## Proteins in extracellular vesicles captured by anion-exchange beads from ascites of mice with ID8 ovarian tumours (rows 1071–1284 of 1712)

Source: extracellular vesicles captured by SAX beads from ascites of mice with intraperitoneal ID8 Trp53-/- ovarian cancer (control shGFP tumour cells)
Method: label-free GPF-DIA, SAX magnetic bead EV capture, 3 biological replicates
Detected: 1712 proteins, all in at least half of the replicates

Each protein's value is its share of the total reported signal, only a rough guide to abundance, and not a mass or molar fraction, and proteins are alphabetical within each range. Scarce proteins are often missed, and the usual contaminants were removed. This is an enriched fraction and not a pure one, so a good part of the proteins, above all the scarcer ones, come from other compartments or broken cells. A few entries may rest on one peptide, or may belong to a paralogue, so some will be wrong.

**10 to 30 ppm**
Acaca, Acetyl-CoA carboxylase 1
Actl6a, Actin-like protein 6A
Actr1a, Alpha-centractin
Adam17, Disintegrin and metalloproteinase domain-containing protein 17
Adamts5, A disintegrin and metalloproteinase with thrombospondin motifs 5
Adgre1, Adhesion G protein-coupled receptor E1
Adsl, Adenylosuccinate lyase
Akap1, A-kinase anchor protein 1, mitochondrial
Akr1b7, Aldo-keto reductase family 1 member B7
Ankrd17, Ankyrin repeat domain-containing protein 17
Anxa2, Annexin A2
Ap2a2, AP-2 complex subunit alpha-2
Ap2s1, AP-2 complex subunit sigma
Ap3b1, AP-3 complex subunit beta-1
Apof, Apolipoprotein F
Arhgdia, Rho GDP-dissociation inhibitor 1
Armh4, Armadillo-like helical domain-containing protein 4
Arpc4, Actin-related protein 2/3 complex subunit 4
Aven, Cell death regulator Aven
Babam1, BRISC and BRCA1-A complex member 1
Bag3, BAG family molecular chaperone regulator 3
Blvra, Biliverdin reductase A
Bsdc1, BSD domain-containing protein 1
Bzw2, eIF5-mimic protein 1
Cad, Multifunctional protein CAD
Camk2d, Calcium/calmodulin-dependent protein kinase type II subunit delta
Cap1, Adenylyl cyclase-associated protein 1
Capg, Macrophage-capping protein
Capn1, Calpain-1 catalytic subunit
Cbx3, Chromobox protein homolog 3
Ccar2, Cell cycle and apoptosis regulator protein 2
Cd34, Hematopoietic progenitor cell antigen CD34
Cd55, Complement decay-accelerating factor, GPI-anchored
Cdk1, Cyclin-dependent kinase 1
Cela2a, Chymotrypsin-like elastase family member 2A
Cert1, Ceramide transfer protein
Chd4, Chromodomain-helicase-DNA-binding protein 4
Chst11, Carbohydrate sulfotransferase 11
Cluh, Clustered mitochondria protein homolog
Colgalt1, Procollagen galactosyltransferase 1
Cops6, COP9 signalosome complex subunit 6
Cops7b, COP9 signalosome complex subunit 7b
Cops8, COP9 signalosome complex subunit 8
Coro1c, Coronin-1C
Cpsf1, Cleavage and polyadenylation specificity factor subunit 1
Cpsf6, Cleavage and polyadenylation specificity factor subunit 6
Crtap, Cartilage-associated protein
Csde1, Cold shock domain-containing protein E1
Csf1r, Macrophage colony-stimulating factor 1 receptor
Csk, Tyrosine-protein kinase CSK
Csnk2a1, Casein kinase II subunit alpha
Cst12, Cystatin-12
Ctbp1, C-terminal-binding protein 1
Ctsc, Dipeptidyl peptidase 1
Cul2, Cullin-2
Cul7, Cullin-7
Dbn1, Drebrin
Dctn1, Dynactin subunit 1
Ddx21, Nucleolar RNA helicase 2
Ddx42, ATP-dependent RNA helicase DDX42
Dek, Protein DEK
Dhrs11, Dehydrogenase/reductase SDR family member 11
Dhx15, ATP-dependent RNA helicase DHX15
Diaph1, Protein diaphanous homolog 1
Dis3l2, DIS3-like exonuclease 2
Dmtn, Dematin
Dnaja2, DnaJ homolog subfamily A member 2
Dnm1l, Dynamin-1-like protein
Ehd4, EH domain-containing protein 4
Eif2s2, Eukaryotic translation initiation factor 2 subunit 2
Eif3k, Eukaryotic translation initiation factor 3 subunit K
Eif3m, Eukaryotic translation initiation factor 3 subunit M
Eif4h, Eukaryotic translation initiation factor 4H
Eln, Elastin
Elp3, Elongator complex protein 3
Exosc9, Exosome complex component RRP45
FAM120A, Constitutive coactivator of PPAR-gamma-like protein 1
Fap, Prolyl endopeptidase FAP
Fat2, Protocadherin Fat 2
Fn3krp, Ketosamine-3-kinase
Focad, Focadhesin
Fras1, Extracellular matrix organizing protein FRAS1
Frem3, FRAS1-related extracellular matrix protein 3
Fubp1, Far upstream element-binding protein 1
Fut11, GDP-fucose protein O-fucosyltransferase 4
Fxyd5, FXYD domain-containing ion transport regulator 5
Gbp2, Guanylate-binding protein 2
Gdf6, Growth/differentiation factor 6
Gip, Gastric inhibitory polypeptide
Gmppb, Mannose-1-phosphate guanylyltransferase catalytic subunit beta
Golim4, Golgi integral membrane protein 4
Gphn, Gephyrin
Gpx1, Glutathione peroxidase 1
Gpx4, Phospholipid hydroperoxide glutathione peroxidase GPX4
Hapln1, Hyaluronan and proteoglycan link protein 1
Hectd3, E3 ubiquitin-protein ligase HECTD3
Hk1, Hexokinase-1
Hnrnpa2b1, Heterogeneous nuclear ribonucleoproteins A2/B1
Hnrnph1, Heterogeneous nuclear ribonucleoprotein H
Hspa13, Heat shock 70 kDa protein 13
Hspd1, 60 kDa heat shock protein, mitochondrial
Ifi205a, Interferon-activable protein 205-A
Il1rap, Interleukin-1 receptor accessory protein
Ilkap, Integrin-linked kinase-associated serine/threonine phosphatase 2C
Inhbc, Inhibin beta C chain
Inppl1, Phosphatidylinositol 3,4,5-trisphosphate 5-phosphatase 2
Itgb1, Integrin beta-1
Kcmf1, E3 ubiquitin-protein ligase KCMF1
Lama5, Laminin subunit alpha-5
Lap3, Cytosol aminopeptidase
Lig1, DNA ligase 1
Lmnb1, Lamin-B1
Lrrfip1, Leucine-rich repeat flightless-interacting protein 1
Luc7l2, Putative RNA-binding protein Luc7-like 2
Mamdc2, MAM domain-containing protein 2
Map3k2, Mitogen-activated protein kinase kinase kinase 2
Marcks, Myristoylated alanine-rich C-kinase substrate
Mat2a, S-adenosylmethionine synthase isoform type-2
Memo1, Protein MEMO1
Mical1, [F-actin]-monooxygenase MICAL1
Msh2, DNA mismatch repair protein Msh2
Mtrex, Exosome RNA helicase MTR4
Mvp, Major vault protein
Nap1l4, Nucleosome assembly protein 1-like 4
Napsa, Napsin-A
Nav1, Neuron navigator 1
Ncaph, Condensin complex subunit 2
Nono, Non-POU domain-containing octamer-binding protein
Nop2, 28S rRNA (cytosine-C(5))-methyltransferase
Nras, GTPase NRas
Nsf, Vesicle-fusing ATPase
Nxf1, Nuclear RNA export factor 1
Oaf, Out at first protein homolog
Olfm1, Noelin
Orm2, Alpha-1-acid glycoprotein 2
Osbp, Oxysterol-binding protein 1
Otub1, Ubiquitin thioesterase OTUB1
P4ha2, Prolyl 4-hydroxylase subunit alpha-2
Pak1ip1, p21-activated protein kinase-interacting protein 1
Parm1, Prostate androgen-regulated mucin-like protein 1 homolog
Pcyox1, Prenylcysteine oxidase 1
Pdia3, Protein disulfide-isomerase A3
Pfas, Phosphoribosylformylglycinamidine synthase
Pfkp, ATP-dependent 6-phosphofructokinase, platelet type
Plcd1, 1-phosphatidylinositol 4,5-bisphosphate phosphodiesterase delta-1
Pole3, DNA polymerase epsilon subunit 3
Ppia, Peptidyl-prolyl cis-trans isomerase A
Ppm1f, Protein phosphatase 1F
Ppp1cc, Serine/threonine-protein phosphatase PP1-gamma catalytic subunit
Ppp3ca, Protein phosphatase 3 catalytic subunit alpha
Ppp4r1, Serine/threonine-protein phosphatase 4 regulatory subunit 1
Ppp4r2, Serine/threonine-protein phosphatase 4 regulatory subunit 2
Ppp6c, Serine/threonine-protein phosphatase 6 catalytic subunit
Prss23, Serine protease 23
Psmd4, 26S proteasome non-ATPase regulatory subunit 4
Psme3, Proteasome activator complex subunit 3
Ptprs, Receptor-type tyrosine-protein phosphatase S
Pus7, Pseudouridylate synthase 7 homolog
Rab5a, Ras-related protein Rab-5A
Ralb, Ras-related protein Ral-B
Rcc1, Regulator of chromosome condensation
Rnf14, E3 ubiquitin-protein ligase RNF14
Rnpep, Aminopeptidase B
Rpl10l/Rpl10, Large ribosomal subunit protein uL16-like
Rpl13, Large ribosomal subunit protein eL13
Rpl13a, Large ribosomal subunit protein uL13
Rpl28, Large ribosomal subunit protein eL28
Rpl29, Large ribosomal subunit protein eL29
Rps14, Small ribosomal subunit protein uS11
Rps4x, Small ribosomal subunit protein eS4
Rps6, Small ribosomal subunit protein eS6
Rps6ka3, Ribosomal protein S6 kinase alpha-3
Rps8, Small ribosomal subunit protein eS8
Saa4, Serum amyloid A-4 protein
Sbds, Ribosome maturation protein SBDS
Sdha, Succinate dehydrogenase [ubiquinone] flavoprotein subunit, mitochondrial
Sec23a, Protein transport protein Sec23A
Septin11, Septin-11
Septin2, Septin-2
Septin7, Septin-7
Serpinf1, Pigment epithelium-derived factor
Sf3a3, Splicing factor 3A subunit 3
Sf3b2, Splicing factor 3B subunit 2
Slk, STE20-like serine/threonine-protein kinase
Smc2, Structural maintenance of chromosomes protein 2
Sned1, Sushi, nidogen and EGF-like domain-containing protein 1
Snrpd1, Small nuclear ribonucleoprotein Sm D1
Srrm1, Serine/arginine repetitive matrix protein 1
St3gal6, Type 2 lactosamine alpha-2,3-sialyltransferase
Stk26, Serine/threonine-protein kinase 26
Stk3, Serine/threonine-protein kinase 3
Stmn1, Stathmin
Sub1, Activated RNA polymerase II transcriptional coactivator p15
Sumo2, Small ubiquitin-related modifier 2
Syncrip, Heterogeneous nuclear ribonucleoprotein Q
Tanc1, Protein TANC1
Tbc1d17, TBC1 domain family member 17
Tmpo, Lamina-associated polypeptide 2, isoforms beta/delta/epsilon/gamma
Tns3, Tensin-3
Ttll12, Tubulin--tyrosine ligase-like protein 12
Twf1, Twinfilin-1
Ube2h, Ubiquitin-conjugating enzyme E2 H
Uchl5, Ubiquitin carboxyl-terminal hydrolase isozyme L5
Uggt1, UDP-glucose:glycoprotein glucosyltransferase 1
Usp10, Ubiquitin carboxyl-terminal hydrolase 10
Usp4, Ubiquitin carboxyl-terminal hydrolase 4
Vav1, Proto-oncogene vav
Wasl, Actin nucleation-promoting factor WASL
Wdr37, WD repeat-containing protein 37
Wdr44, WD repeat-containing protein 44
Wdr77, Methylosome protein WDR77
Xpo5, Exportin-5
Zyx, Zyxin
Zzef1, Zinc finger ZZ-type and EF-hand domain-containing protein 1